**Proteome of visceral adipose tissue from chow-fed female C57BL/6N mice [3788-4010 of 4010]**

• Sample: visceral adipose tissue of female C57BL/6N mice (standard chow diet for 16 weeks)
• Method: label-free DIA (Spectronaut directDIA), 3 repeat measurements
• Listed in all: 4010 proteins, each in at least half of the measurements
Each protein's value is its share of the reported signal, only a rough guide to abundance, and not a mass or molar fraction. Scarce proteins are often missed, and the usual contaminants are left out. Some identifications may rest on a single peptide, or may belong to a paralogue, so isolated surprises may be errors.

3788. Gfpt1: 4.1 ppm
3789. Psme3: 4.1 ppm
3790. Sft2d2: 4.1 ppm, seen in 2 of 3
3791. Ampd3: 4.1 ppm, seen in 2 of 3
3792. Lancl2: 4.1 ppm
3793. Reps2: 4 ppm
3794. Poglut1: 4 ppm
3795. S100a9: 4 ppm, seen in 2 of 3
3796. Nos3: 4 ppm
3797. Rbsn: 4 ppm, seen in 2 of 3
3798. Huwe1: 4 ppm
3799. Trim23: 4 ppm, seen in 2 of 3
3800. Ankib1: 4 ppm
3801. Eif2ak2: 4 ppm
3802. Brap: 3.9 ppm
3803. Trappc4: 3.9 ppm
3804. Tspo: 3.9 ppm
3805. Cul4b: 3.9 ppm
3806. Hax1: 3.9 ppm
3807. Lsm4: 3.9 ppm
3808. Fbp2: 3.9 ppm, seen in 2 of 3
3809. Mrpl9: 3.9 ppm, seen in 2 of 3
3810. Gstt3: 3.8 ppm
3811. Srr: 3.8 ppm
3812. Bud31: 3.8 ppm, seen in 2 of 3
3813. Lsm8: 3.8 ppm
3814. Wdr48: 3.8 ppm, seen in 2 of 3
3815. Cd82: 3.8 ppm
3816. Adnp: 3.7 ppm
3817. Vps45: 3.7 ppm
3818. Uri1: 3.7 ppm
3819. Tbl1xr1: 3.7 ppm
3820. S100a16: 3.7 ppm
3821. Pald1: 3.7 ppm
3822. Trip12: 3.7 ppm, seen in 2 of 3
3823. Gstm4: 3.7 ppm
3824. Kirrel1: 3.7 ppm, seen in 2 of 3
3825. Tubb4a: 3.6 ppm
3826. Eif2d: 3.6 ppm
3827. Tnrc6b: 3.6 ppm
3828. Gmppa: 3.6 ppm
3829. Smndc1: 3.6 ppm
3830. Ncam1: 3.6 ppm
3831. Brd4: 3.6 ppm
3832. Mier1: 3.6 ppm
3833. Fbxo22: 3.6 ppm, seen in 2 of 3
3834. Slc44a1: 3.5 ppm
3835. Nfia: 3.5 ppm
3836. Nubpl: 3.5 ppm
3837. Sec14l2: 3.5 ppm, seen in 2 of 3
3838. Ehmt1: 3.5 ppm
3839. Ube2r2: 3.5 ppm, seen in 2 of 3
3840. Dus3l: 3.5 ppm
3841. Phc2: 3.5 ppm, seen in 2 of 3
3842. Sftpd: 3.5 ppm, seen in 2 of 3
3843. P2rx4: 3.4 ppm, seen in 2 of 3
3844. Sec24a: 3.4 ppm
3845. Idua: 3.4 ppm, seen in 2 of 3
3846. Tdrkh: 3.4 ppm
3847. Relch: 3.4 ppm, seen in 2 of 3
3848. Tdrd3: 3.4 ppm
3849. Fry: 3.4 ppm, seen in 2 of 3
3850. Msln: 3.4 ppm, seen in 2 of 3
3851. Hmbox1: 3.4 ppm
3852. Stk38l: 3.4 ppm
3853. Pklr: 3.3 ppm, seen in 2 of 3
3854. Akap8l: 3.3 ppm
3855. C1s2: 3.3 ppm, seen in 2 of 3
3856. Rgs7: 3.3 ppm
3857. Cfap418: 3.3 ppm, seen in 2 of 3
3858. Micall1: 3.3 ppm
3859. Stxbp5: 3.3 ppm
3860. Inpp5a: 3.3 ppm, seen in 2 of 3
3861. Apoc4: 3.3 ppm, seen in 2 of 3
3862. Cab39l: 3.2 ppm
3863. Mrpl53: 3.2 ppm
3864. Dcun1d1: 3.2 ppm, seen in 2 of 3
3865. Prpsap1: 3.2 ppm
3866. Mre11: 3.2 ppm, seen in 2 of 3
3867. Chtop: 3.2 ppm
3868. Abca9: 3.2 ppm, seen in 2 of 3
3869. Araf: 3.2 ppm, seen in 2 of 3
3870. Stau1: 3.2 ppm, seen in 2 of 3
3871. Apoc1: 3.1 ppm, seen in 2 of 3
3872. Yipf5: 3.1 ppm, seen in 2 of 3
3873. Adgrl4: 3.1 ppm, seen in 2 of 3
3874. Fmnl1: 3.1 ppm
3875. Tmem245: 3.1 ppm, seen in 2 of 3
3876. Ccdc85c: 3.1 ppm
3877. Igtp: 3.1 ppm
3878. Adam7: 3 ppm, seen in 2 of 3
3879. Mtarc1: 3 ppm
3880. Sgpl1: 3 ppm, seen in 2 of 3
3881. Atg101: 3 ppm
3882. Smyd1: 3 ppm
3883. Amacr: 3 ppm, seen in 2 of 3
3884. Rgcc: 3 ppm, seen in 2 of 3
3885. Nsun6: 2.9 ppm
3886. Ube4b: 2.9 ppm
3887. Src: 2.9 ppm
3888. Acsm3: 2.9 ppm, seen in 2 of 3
3889. Armc6: 2.9 ppm, seen in 2 of 3
3890. Csnk1g2: 2.9 ppm, seen in 2 of 3
3891. Bod1l: 2.9 ppm, seen in 2 of 3
3892. Smpx: 2.9 ppm
3893. Ifi30: 2.9 ppm, seen in 2 of 3
3894. Parvb: 2.9 ppm, seen in 2 of 3
3895. Ddx39a: 2.9 ppm, seen in 2 of 3
3896. Rilp: 2.9 ppm, seen in 2 of 3
3897. Dcbld2: 2.9 ppm, seen in 2 of 3
3898. Casq2: 2.8 ppm
3899. Ltc4s: 2.8 ppm, seen in 2 of 3
3900. Slc2a1: 2.8 ppm, seen in 2 of 3
3901. Ppp3cc: 2.8 ppm
3902. Surf6: 2.8 ppm
3903. Hectd3: 2.8 ppm, seen in 2 of 3
3904. Nelfb: 2.7 ppm
3905. Fundc2: 2.7 ppm, seen in 2 of 3
3906. Exoc6b: 2.7 ppm, seen in 2 of 3
3907. Enpp5: 2.7 ppm, seen in 2 of 3
3908. Camlg: 2.7 ppm, seen in 2 of 3
3909. Eif4ebp1: 2.7 ppm, seen in 2 of 3
3910. Smim1: 2.7 ppm
3911. Fntb: 2.6 ppm, seen in 2 of 3
3912. Gnptg: 2.6 ppm, seen in 2 of 3
3913. Mrps27: 2.6 ppm
3914. Mov10l1: 2.6 ppm, seen in 2 of 3
3915. Esrp2: 2.6 ppm
3916. Ank3: 2.6 ppm, seen in 2 of 3
3917. Lrch1: 2.6 ppm, seen in 2 of 3
3918. Nipsnap1: 2.6 ppm, seen in 2 of 3
3919. Ephb4: 2.6 ppm, seen in 2 of 3
3920. Man2a2: 2.6 ppm, seen in 2 of 3
3921. Ccdc91: 2.5 ppm, seen in 2 of 3
3922. Prkrip1: 2.5 ppm, seen in 2 of 3
3923. L2hgdh: 2.5 ppm
3924. Rbbp5: 2.5 ppm, seen in 2 of 3
3925. Eif1b: 2.4 ppm
3926. Fig4: 2.4 ppm, seen in 2 of 3
3927. Borcs6: 2.4 ppm
3928. Loxl3: 2.4 ppm, seen in 2 of 3
3929. Abracl: 2.4 ppm, seen in 2 of 3
3930. Dxo: 2.4 ppm, seen in 2 of 3
3931. Gnpda2: 2.3 ppm, seen in 2 of 3
3932. Rcn2: 2.3 ppm, seen in 2 of 3
3933. Cyp2d11: 2.3 ppm, seen in 2 of 3
3934. Smap: 2.3 ppm
3935. Nfatc2: 2.3 ppm
3936. Nhlrc3: 2.3 ppm, seen in 2 of 3
3937. C9orf72: 2.3 ppm
3938. Synj2bp: 2.2 ppm, seen in 2 of 3
3939. Bcat1: 2.2 ppm
3940. Rcor3: 2.2 ppm
3941. Ig kappa chain V-III region CBPC 101 (P01664): 2.2 ppm, seen in 2 of 3
3942. Mzb1: 2.2 ppm, seen in 2 of 3
3943. Sh2b2: 2.1 ppm
3944. Hmgn1: 2.1 ppm, seen in 2 of 3
3945. Atg2b: 2.1 ppm, seen in 2 of 3
3946. Eva1b: 2.1 ppm, seen in 2 of 3
3947. Lrch4: 2 ppm, seen in 2 of 3
3948. Plekhg5: 2 ppm, seen in 2 of 3
3949. Cox7b: 2 ppm, seen in 2 of 3
3950. Clptm1: 2 ppm
3951. Dnajc11: 2 ppm, seen in 2 of 3
3952. Vsx1: 2 ppm, seen in 2 of 3
3953. Mtus1: 2 ppm, seen in 2 of 3
3954. Golph3l: 2 ppm
3955. Pnisr: 1.9 ppm
3956. Pi4k2a: 1.9 ppm
3957. Scyl2: 1.9 ppm
3958. Abca1: 1.9 ppm
3959. Rbm28: 1.9 ppm
3960. Maf1: 1.9 ppm, seen in 2 of 3
3961. Fez2: 1.8 ppm
3962. Dohh: 1.8 ppm, seen in 2 of 3
3963. Pdgfrb: 1.8 ppm, seen in 2 of 3
3964. Znf106: 1.8 ppm, seen in 2 of 3
3965. Aldh8a1: 1.8 ppm, seen in 2 of 3
3966. Pdlim2: 1.8 ppm, seen in 2 of 3
3967. Ormdl3: 1.8 ppm, seen in 2 of 3
3968. Jph2: 1.8 ppm
3969. Nhej1: 1.8 ppm
3970. Ttc33: 1.7 ppm
3971. Keap1: 1.7 ppm
3972. Ankle2: 1.7 ppm, seen in 2 of 3
3973. Pcbp3: 1.7 ppm, seen in 2 of 3
3974. Mlycd: 1.7 ppm, seen in 2 of 3
3975. Usp6nl: 1.7 ppm, seen in 2 of 3
3976. Fahd1: 1.6 ppm, seen in 2 of 3
3977. Slc18b1: 1.6 ppm, seen in 2 of 3
3978. Rnf170: 1.6 ppm, seen in 2 of 3
3979. Abcb6: 1.5 ppm
3980. Afap1l2: 1.5 ppm, seen in 2 of 3
3981. Ksr1: 1.5 ppm, seen in 2 of 3
3982. Ccdc80: 1.5 ppm, seen in 2 of 3
3983. Dnttip2: 1.5 ppm
3984. Megf6: 1.5 ppm, seen in 2 of 3
3985. Fabp9: 1.4 ppm, seen in 2 of 3
3986. Wtip: 1.4 ppm, seen in 2 of 3
3987. Rnf213: 1.4 ppm
3988. Pcyox1l: 1.3 ppm, seen in 2 of 3
3989. Birc6: 1.3 ppm, seen in 2 of 3
3990. Map2k4: 1.3 ppm, seen in 2 of 3
3991. Tmbim6: 1.3 ppm, seen in 2 of 3
3992. Toe1: 1.2 ppm, seen in 2 of 3
3993. Seh1l: 1.1 ppm, seen in 2 of 3
3994. Rassf2: 1.1 ppm, seen in 2 of 3
3995. Cgn: 1.1 ppm, seen in 2 of 3
3996. Atraid: 1.1 ppm
3997. Pfkfb1: 1 ppm, seen in 2 of 3
3998. Smpdl3b: 0.97 ppm, seen in 2 of 3
3999. Angel2: 0.97 ppm, seen in 2 of 3
4000. Usp19: 0.93 ppm, seen in 2 of 3
4001. Vasn: 0.9 ppm, seen in 2 of 3
4002. Chmp2b: 0.87 ppm, seen in 2 of 3
4003. Ap1s1: 0.83 ppm, seen in 2 of 3
4004. Sec61g: 0.78 ppm, seen in 2 of 3
4005. Snx30: 0.76 ppm, seen in 2 of 3
4006. Snrpd1: 0.62 ppm, seen in 2 of 3
4007. Pak1ip1: 0.61 ppm, seen in 2 of 3
4008. Gtf2e2: 0.53 ppm, seen in 2 of 3
4009. Gnpnat1: 0.51 ppm, seen in 2 of 3
4010. Ehbp1: 0.4 ppm, seen in 2 of 3